## Lys-63-specific deubiquitinase BRCC36 (Brcc3) in Rattus norvegicus

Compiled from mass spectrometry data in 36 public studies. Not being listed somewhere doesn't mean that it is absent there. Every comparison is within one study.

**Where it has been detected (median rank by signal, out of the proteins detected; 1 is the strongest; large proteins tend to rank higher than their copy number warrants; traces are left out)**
* INS-1E cells: rank 1600 of 10000 (1 study)
* thymus: rank 1500 of 3800 (1 study)
* neurointermediate lobe of pituitary: rank 2200 of 7400 (2 studies, 1600 to 2800)
* cultured neuronal cells: rank 2000 of 6300 (1 study)
* NR8383 cells: rank 2100 of 6000 (1 study)
* bone marrow mesenchymal stromal cells: rank 2500 of 7300 (1 study)
* left ventricle: rank 2200 of 5400 (1 study)
* right ventricle: rank 2200 of 5300 (1 study)
* left atrium: rank 2400 of 5600 (1 study)
* PC12 cells: rank 1900 of 3600 (3 studies, 850 to 2400)
* right atrium: rank 2600 of 5700 (1 study)
* spinal cord: rank 2900 of 6200 (3 studies, 2700 to 4000)
* lateral septum: rank 2200 of 3800 (1 study)
* primitive heart tube: rank 3200 of 7100 (1 study)
* liver: rank 2400 of 3900 (6 studies, 2000 to 4700)
* INS-1 cells: rank 2700 of 4600 (1 study)
* cardiomyocytes: rank 2600 of 4200 (2 studies, 2000 to 3200)
* cortical neurons: rank 2800 of 4700 (1 study)
* heart primordium: rank 3500 of 7200 (1 study)
* frontal cortex: rank 3000 of 4800 (1 study)
* hippocampus: rank 3500 of 6400 (4 studies, 2300 to 4600)
* heart: rank 3000 of 4400 (3 studies, 1100 to 3800)
* kidney: rank 4100 of 7600 (2 studies, 3700 to 4400)

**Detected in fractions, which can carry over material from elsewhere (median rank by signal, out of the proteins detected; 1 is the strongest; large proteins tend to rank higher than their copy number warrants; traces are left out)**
* INS-1E cells, cytoplasm: rank 1200 of 6800 (1 study)
* INS-1E cells, membranes: rank 1900 of 9300 (1 study)
* INS-1E cells, nucleus: rank 2400 of 9300 (1 study)

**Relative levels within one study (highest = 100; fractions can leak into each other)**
* fractions of INS-1E cells: cytoplasm 100, whole 60, membranes 43, nucleus 37

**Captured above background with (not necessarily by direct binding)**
* AKAP2 immunoprecipitation vs control IgG, in anti-AKAP2 immunoprecipitations from primary rat cardiac fibroblasts: quantified only in AKAP2 IP (n=3)

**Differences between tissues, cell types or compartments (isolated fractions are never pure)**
* membrane fraction vs total lysate, in Rattus norvegicus INS-1E cells: 1.7× lower (n=3)
* nucleus vs total lysate, in Rattus norvegicus INS-1E cells: 1.7× lower (n=3)